## CELE_R186.3, ADP-ribosylation factor-related protein 1, Caenorhabditis elegans

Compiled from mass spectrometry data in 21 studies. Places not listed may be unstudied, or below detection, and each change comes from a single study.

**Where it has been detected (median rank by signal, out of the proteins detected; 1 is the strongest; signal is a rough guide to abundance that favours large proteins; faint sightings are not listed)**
* young adult	#890 of 5200 (2 studies, 640 to 1100)
* intestine	#1000 of 2100 (1 study)
* whole animal	#1600 of 5500 (2 studies, 1600 to 1700)
* whole body	#1700 of 5100 (4 studies, 1400 to 2200)
* dauer larva	#1500 of 3100 (1 study)
* larva	#1600 of 3300 (1 study)
* whole organism	#1900 of 4100 (6 studies, 1400 to 2800)

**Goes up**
* insoluble protein aggregates from Caenorhabditis elegans | day 6 vs day 0, wild type | 1.5x (n=3)
* whole adult C. elegans worms | daf-2(e1370) vs wild type, both at day 15 of adulthood | 1.6x (n=4)

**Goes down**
* whole L1 larvae of Caenorhabditis elegans (wild type N2) | UV-B (60 mJ/cm2, 6 h) vs mock treatment | 1.7x (n=5)
* whole L1 larvae of Caenorhabditis elegans lin-52(n771) mutants | UV-B (60 mJ/cm2, 6 h) vs mock treatment | 1.8x (n=5)
* soluble fraction of lysate from non-synchronized hsp-17 deletion Caenorhabditis elegans heated at 37 °C | added Hsp17 vs no added chaperone | 1.7x (n=4)
* whole adult Caenorhabditis elegans worms fed E. coli HT115 | adult day 12 vs adult day 2, both control RNAi | 1.5x (n=5)

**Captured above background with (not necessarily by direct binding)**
* TurboID proximity-labelling pull-downs from adult Caenorhabditis elegans | TurboID::PRG-1 pull-down vs TurboID::PIE-1 3'UTR control | 2.4x (n=3)
* TurboID proximity-labelling pull-downs from adult Caenorhabditis elegans | TurboID::NPP-14 pull-down vs TurboID::PIE-1 3'UTR control | 2.8x (n=3)
* streptavidin pull-downs of biotinylated proteins from whole L4/young adult Caenorhabditis elegans MP3 strain | SUTU-7::TurboID pull-down in maco-1 mutant vs SEC-61.B TurboID control | 2.2x (n=3)

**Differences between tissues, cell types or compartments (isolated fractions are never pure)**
* Caenorhabditis elegans | gonad vs intestine, single-worm tissue | 20x lower (n=6)
* Caenorhabditis elegans | gonad vs intestine, tissue pooled from five worms | 11x lower (n=4)
* Caenorhabditis elegans | gonad vs intestine | 14x lower (n=3)